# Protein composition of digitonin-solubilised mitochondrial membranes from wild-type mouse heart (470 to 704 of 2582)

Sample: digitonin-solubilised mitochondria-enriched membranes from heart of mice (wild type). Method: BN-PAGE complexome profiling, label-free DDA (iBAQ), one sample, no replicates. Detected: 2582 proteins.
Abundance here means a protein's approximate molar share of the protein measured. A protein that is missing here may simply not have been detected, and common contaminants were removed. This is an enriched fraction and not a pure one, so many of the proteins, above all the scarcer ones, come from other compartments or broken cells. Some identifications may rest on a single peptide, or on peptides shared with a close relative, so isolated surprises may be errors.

Rab18 (Ras-related protein Rab-18)  65 ppm
Dhodh (Dihydroorotate dehydrogenase (quinone), mitochondrial)  65 ppm
Timm22 (Mitochondrial import inner membrane translocase subunit Tim22)  65 ppm
Mgll (Monoglyceride lipase)  65 ppm
Isoc2a (Isochorismatase domain-containing protein 2A)  64 ppm
Psma7 (Proteasome subunit alpha type-7)  64 ppm
Canx (Calnexin)  64 ppm
Tagln2 (Transgelin-2)  63 ppm
Rps13 (40S ribosomal protein S13)  63 ppm
Ywhab (14-3-3 protein beta/alpha)  63 ppm
Rps8 (Small ribosomal subunit protein eS8)  62 ppm
Sco1 (Protein SCO1 homolog, mitochondrial)  62 ppm
H2ac20 (Histone H2A type 2-C)  62 ppm
Gm10260 (Predicted gene 10260)  62 ppm
Sar1a (GTP-binding protein SAR1a)  62 ppm
Gpx4 (Glutathione peroxidase)  62 ppm
Rab14 (Ras-related protein Rab-14)  62 ppm
Rps28 (40S ribosomal protein S28)  62 ppm
Abcb7 (Iron-sulfur clusters transporter ABCB7, mitochondrial)  61 ppm
Rasa3 (Ras GTPase-activating protein 3)  61 ppm
Bckdha (2-oxoisovalerate dehydrogenase subunit alpha, mitochondrial)  61 ppm
Rab3a (Ras-related protein Rab-3A)  60 ppm
Ywhah (14-3-3 protein eta)  60 ppm
Fahd1 (Oxaloacetate tautomerase FAHD1, mitochondrial)  60 ppm
Vamp3 (Vesicle-associated membrane protein 3)  59 ppm
Eif1 (Eukaryotic translation initiation factor 1)  59 ppm
Ak4 (Adenylate kinase 4, mitochondrial)  59 ppm
Msrb2 (Methionine-R-sulfoxide reductase B2, mitochondrial)  59 ppm
Tomm40l (Mitochondrial import receptor subunit TOM40B)  59 ppm
Gk (Glycerol kinase)  59 ppm
Pfn1 (Profilin)  59 ppm
Hpx (Hemopexin)  58 ppm
Otub1 (Ubiquitin thioesterase OTUB1)  58 ppm
Ehd4 (EH domain-containing protein 4)  58 ppm
Gcdh (Glutaryl-CoA dehydrogenase, mitochondrial)  57 ppm
Gstz1 (Maleylacetoacetate isomerase)  57 ppm
Coq10a (Coenzyme Q10A)  57 ppm
Ehd2 (EH domain-containing protein 2)  57 ppm
Nit2 (Omega-amidase NIT2)  56 ppm
Gm9493 (40S ribosomal protein S7)  55 ppm
Fkbp3 (Peptidyl-prolyl cis-trans isomerase FKBP3)  55 ppm
Hint3 (Adenosine 5'-monophosphoramidase HINT3)  55 ppm
Ptrh2 (Peptidyl-tRNA hydrolase 2, mitochondrial)  55 ppm
Rps19 (40S ribosomal protein S19)  55 ppm
Suox (Sulfite oxidase, mitochondrial)  55 ppm
Rps25 (40S ribosomal protein S25)  55 ppm
2310061I04Rik (MCG141136, isoform CRA_a)  54 ppm
Tagln (Transgelin)  54 ppm
Nampt (Nicotinamide phosphoribosyltransferase)  54 ppm
Ptgr2 (Prostaglandin reductase 2)  53 ppm
Naxe (NAD(P)H-hydrate epimerase)  53 ppm
Pdlim5 (ENH isoform 3a)  53 ppm
Abcb10 (ATP-binding cassette sub-family B member 10, mitochondrial)  53 ppm
Mpi (Mannose-6-phosphate isomerase)  52 ppm
Pgam1 (Phosphoglycerate mutase 1)  52 ppm
Ppp2r1a (Serine/threonine-protein phosphatase 2A 65 kDa regulatory subunit A alpha isoform)  51 ppm
Perm1 (PGC-1 and ERR-induced regulator in muscle protein 1)  51 ppm
Ybx1 (Y-box-binding protein 1)  51 ppm
Psme1 (Proteasome activator complex subunit 1)  51 ppm
Vwa8 (von Willebrand factor A domain-containing protein 8)  51 ppm
Cltc (Clathrin heavy chain)  50 ppm
Prkaca (cAMP-dependent protein kinase catalytic subunit alpha)  50 ppm
Tmx1 (Thioredoxin-related transmembrane protein 1)  50 ppm
Tomm70 (Mitochondrial import receptor subunit TOM70)  50 ppm
Ndufv3 (NADH dehydrogenase [ubiquinone] flavoprotein 3, mitochondrial)  49 ppm
Ssbp1 (Single-stranded DNA binding protein 1)  49 ppm
Mavs (Mitochondrial antiviral-signaling protein)  49 ppm
Anxa3 (Annexin A3)  49 ppm
Dmac2l (ATP synthase subunit s, mitochondrial)  49 ppm
Arl8b (ADP-ribosylation factor-like protein 8B)  48 ppm
Coq7 (NADPH-dependent 3-demethoxyubiquinone 3-hydroxylase, mitochondrial)  48 ppm
Aldh1b1 (Aldehyde dehydrogenase X, mitochondrial)  47 ppm
Hnrnpk (Heterogeneous nuclear ribonucleoprotein K)  47 ppm
Fahd2a (Oxaloacetate tautomerase Fahd2a, mitochondrial)  47 ppm
Slc2a4 (Solute carrier family 2, facilitated glucose transporter member 4)  47 ppm
Blvrb (Flavin reductase (NADPH))  47 ppm
Cmc1 (COX assembly mitochondrial protein homolog)  46 ppm
Uba1 (Ubiquitin-like modifier-activating enzyme 1)  46 ppm
Cmc2 (COX assembly mitochondrial protein 2 homolog)  46 ppm
Tmem186 (Transmembrane protein 186)  46 ppm
Hdhd2 (Haloacid dehalogenase-like hydrolase domain-containing protein 2)  46 ppm
Tmem11 (Transmembrane protein 11, mitochondrial)  46 ppm
Etfrf1 (Electron transfer flavoprotein regulatory factor 1)  46 ppm
Abhd11 (sn-1-specific diacylglycerol lipase ABHD11)  46 ppm
Ftl1 (Ferritin)  46 ppm
S100a10 (Protein S100-A10)  46 ppm
Mtx1 (Metaxin-1)  45 ppm
Arpc4 (Actin-related protein 2/3 complex subunit 4)  45 ppm
Bphl (Serine hydrolase BPHL)  45 ppm
Auh (Methylglutaconyl-CoA hydratase, mitochondrial)  45 ppm
Fgg (Fibrinogen gamma chain)  45 ppm
Itgb1 (Integrin beta-1)  45 ppm
Tomm7 (Mitochondrial import receptor subunit TOM7 homolog)  45 ppm
Tomm6 (Mitochondrial import receptor subunit TOM6 homolog)  45 ppm
Prkar2a (cAMP-dependent protein kinase type II-alpha regulatory subunit)  44 ppm
Pcbp1 (Poly(rC)-binding protein 1)  44 ppm
Sept12 (Septin 12)  44 ppm
Slirp (SRA stem-loop-interacting RNA-binding protein, mitochondrial)  44 ppm
Chchd6 (MICOS complex subunit)  44 ppm
Eef1a1 (Elongation factor 1-alpha 1)  44 ppm
Uqcc2 (Ubiquinol-cytochrome-c reductase complex assembly factor 2)  44 ppm
Rps10 (Small ribosomal subunit protein eS10)  44 ppm
Mcur1 (Mitochondrial calcium uniporter regulator 1)  44 ppm
Tubb5 (Tubulin beta-5 chain)  44 ppm
L2hgdh (L-2-hydroxyglutarate dehydrogenase, mitochondrial)  43 ppm
Me3 (NADP-dependent malic enzyme, mitochondrial)  43 ppm
Ube2v1 (Ubiquitin-conjugating enzyme E2 variant 1)  43 ppm
Rps15a (40S ribosomal protein S15a)  43 ppm
Hmgcl (Hydroxymethylglutaryl-CoA lyase, mitochondrial)  43 ppm
Arhgap36 (Rho GTPase-activating protein 36)  43 ppm
Rps16 (Small ribosomal subunit protein uS9)  43 ppm
Acad8 (Acyl-Coenzyme A dehydrogenase family, member 8)  42 ppm
Agl (Amylo-1,6-glucosidase, 4-alpha-glucanotransferase)  42 ppm
Glod4 (Glyoxalase domain-containing protein 4)  42 ppm
Psma5 (Proteasome subunit alpha type-5)  42 ppm
Dcn (Decorin)  42 ppm
Adck1 (AarF domain-containing protein kinase 1)  42 ppm
Syngr2 (Synaptogyrin-2)  42 ppm
Mtarc2 (Mitochondrial amidoxime reducing component 2)  42 ppm
Acyp2 (Acylphosphatase-2)  41 ppm
Gnb1 (Guanine nucleotide-binding protein G(I)/G(S)/G(T) subunit beta-1)  41 ppm
Sirt5 (NAD-dependent protein deacylase sirtuin-5, mitochondrial)  41 ppm
Rps11 (Small ribosomal subunit protein uS17)  41 ppm
Amacr (Alpha-methylacyl-CoA racemase)  41 ppm
Cbr4 (3-oxoacyl-[acyl-carrier-protein] reductase)  41 ppm
Smim26 (Gene model 561, (NCBI))  40 ppm
Dnajc5 (DnaJ homolog subfamily C member 5)  40 ppm
Anxa11 (Annexin A11)  40 ppm
Hspa4 (Heat shock 70 kDa protein 4)  40 ppm
Coa6 (Cytochrome c oxidase assembly factor 6 homolog)  40 ppm
Hnrnpd (Heterogeneous nuclear ribonucleoprotein D0)  40 ppm
Marcks (Myristoylated alanine-rich C-kinase substrate)  40 ppm
Glrx5 (Glutaredoxin-related protein 5, mitochondrial)  40 ppm
Cisd3 (CDGSH iron-sulfur domain-containing protein 3, mitochondrial)  40 ppm
Clic4 (Chloride intracellular channel protein 4)  39 ppm
Dpysl2 (Dihydropyrimidinase-related protein 2)  39 ppm
Adh5 (Alcohol dehydrogenase class-3)  39 ppm
Psma2 (Proteasome subunit alpha type-2)  39 ppm
Rpl22 (Large ribosomal subunit protein eL22)  39 ppm
Ccdc51 (Mitochondrial potassium channel)  39 ppm
Rps21 (Small ribosomal subunit protein eS21)  38 ppm
Smim4 (Small integral membrane protein 4)  38 ppm
Tmem70 (Transmembrane protein 70, mitochondrial)  37 ppm
Suclg2 (Succinate--CoA ligase [GDP-forming] subunit beta, mitochondrial)  37 ppm
Surf1 (SURF1-like protein)  37 ppm
Clpp (ATP-dependent Clp protease proteolytic subunit, mitochondrial)  37 ppm
Lyrm4 (LYR motif-containing protein 4)  37 ppm
Ckap4 (Cytoskeleton-associated protein 4)  37 ppm
Mdm4 (Protein Mdm4)  37 ppm
Shmt2 (Serine hydroxymethyltransferase, mitochondrial)  36 ppm
Lap3 (Cytosol aminopeptidase)  36 ppm
Atp1a2 (Sodium/potassium-transporting ATPase subunit alpha-2)  36 ppm
Stoml2 (Stomatin-like protein 2, mitochondrial)  36 ppm
Tppp3 (Tubulin polymerization-promoting protein family member 3)  36 ppm
Chchd10 (Coiled-coil-helix-coiled-coil-helix domain-containing 10)  36 ppm
Txnrd2 (Thioredoxin reductase 2, mitochondrial)  36 ppm
Tst (Thiosulfate sulfurtransferase)  36 ppm
Psmb2 (Proteasome subunit beta type-2)  36 ppm
Vim (Vimentin)  36 ppm
Nid1 (Nidogen-1)  36 ppm
Ccdc90b (Coiled-coil domain-containing protein 90B, mitochondrial)  35 ppm
Timmdc1 (Complex I assembly factor TIMMDC1, mitochondrial)  35 ppm
Hras (GTPase HRas)  35 ppm
Gm6793 (EG627828 protein)  35 ppm
Agpat3 (1-acyl-sn-glycerol-3-phosphate acyltransferase gamma)  35 ppm
Psma6 (Proteasome subunit alpha type-6)  35 ppm
Timm17a (Mitochondrial import inner membrane translocase subunit Tim17-A)  35 ppm
Fitm2 (Acyl-coenzyme A diphosphatase FITM2)  35 ppm
Mrps21 (28S ribosomal protein S21, mitochondrial)  34 ppm
Popdc1 (Popeye domain-containing protein 1)  34 ppm
Serpinb6 (Serpin B6)  34 ppm
Cmpk1 (UMP-CMP kinase)  34 ppm
Anp32a (Acidic leucine-rich nuclear phosphoprotein 32 family member A)  34 ppm
Cbr1 (Carbonyl reductase [NADPH] 1)  34 ppm
Mrpl58 (Large ribosomal subunit protein mL62)  34 ppm
Mff (Mitochondrial fission factor)  34 ppm
Timm29 (Mitochondrial import inner membrane translocase subunit Tim29)  34 ppm
Elob (Elongin-B)  34 ppm
Itga7 (Integrin alpha-7)  34 ppm
Tfam (Transcription factor A, mitochondrial)  34 ppm
Myom1 (Myomesin-1)  33 ppm
Dynll2 (Dynein light chain 2, cytoplasmic)  33 ppm
Cpt1a (Carnitine O-palmitoyltransferase 1, liver isoform)  33 ppm
Cox15 (Heme A synthase COX15)  33 ppm
Psmb1 (Proteasome subunit beta type-1)  33 ppm
Nedd8 (Ubiquitin-like protein NEDD8)  33 ppm
Bgn (Biglycan)  33 ppm
Dguok (Deoxyguanosine kinase, mitochondrial)  33 ppm
Txnl1 (Thioredoxin-like protein 1)  33 ppm
Lyrm7 (Complex III assembly factor LYRM7)  33 ppm
St13 (Hsc70-interacting protein)  33 ppm
Gdi1 (Rab GDP dissociation inhibitor alpha)  33 ppm
Rps23 (Small ribosomal subunit protein uS12)  33 ppm
Gmpr (GMP reductase 1)  32 ppm
Mrpl14 (Large ribosomal subunit protein uL14m)  32 ppm
Idh1 (Isocitrate dehydrogenase [NADP] cytoplasmic)  32 ppm
Ecsit (Evolutionarily conserved-signaling intermediate in Toll pathway, mitochondrial)  32 ppm
Gyg1 (Glycogenin-1)  32 ppm
Smim8 (Small integral membrane protein 8)  32 ppm
Serpina1d (Alpha-1-antitrypsin 1-4)  32 ppm
Akr7a2 (Aflatoxin B1 aldehyde reductase member 2)  32 ppm
Dusp3 (Dual-specificity protein phosphatase 3)  31 ppm
Qdpr (Dihydropteridine reductase)  31 ppm
Rpl12 (Large ribosomal subunit protein uL11)  31 ppm
Rps20 (Small ribosomal subunit protein uS10)  31 ppm
Afg1l (AFG1-like ATPase)  31 ppm
Glrx3 (Glutaredoxin-3)  31 ppm
Adk (Adenosine kinase)  31 ppm
Rras2 (Ras-related protein R-Ras2)  31 ppm
Psma1 (Proteasome subunit alpha type-1)  31 ppm
Phpt1 (14 kDa phosphohistidine phosphatase)  31 ppm
Oxa1l (Mitochondrial inner membrane protein OXA1L)  31 ppm
Gnas (Guanine nucleotide-binding protein G(s) subunit alpha isoforms short)  31 ppm
Gpd2 (Glycerol-3-phosphate dehydrogenase)  31 ppm
Eef1g (Elongation factor 1-gamma)  31 ppm
Taldo1 (Transaldolase)  30 ppm
Rab5c (Ras-related protein Rab-5C)  30 ppm
Ucp3 (Putative mitochondrial transporter UCP3)  30 ppm
Rhoa (Transforming protein RhoA)  30 ppm
Mtfr1l (Mitochondrial fission regulator 1-like)  30 ppm
Tmem38a (Trimeric intracellular cation channel type A)  30 ppm
Slc25a31 (ADP/ATP translocase 4)  30 ppm
Rps4x (Small ribosomal subunit protein eS4)  30 ppm
Vcl (Vinculin)  29 ppm
Gfm1 (Elongation factor G, mitochondrial)  29 ppm
Q8VE95 (UPF0598 protein C8orf82 homolog)  29 ppm
Dnpep (Aspartyl aminopeptidase)  29 ppm
Rps3 (Small ribosomal subunit protein uS3)  29 ppm
Mfn1 (Mitofusin-1)  29 ppm
Rpl35 (Large ribosomal subunit protein uL29)  29 ppm
Tango2 (Transport and Golgi organization 2 homolog)  29 ppm
Nt5c3a (Cytosolic 5'-nucleotidase 3A)  28 ppm
Lamc1 (Laminin subunit gamma-1)  28 ppm
Ahcy (Adenosylhomocysteinase)  28 ppm
Apoa4 (Apolipoprotein A-IV)  28 ppm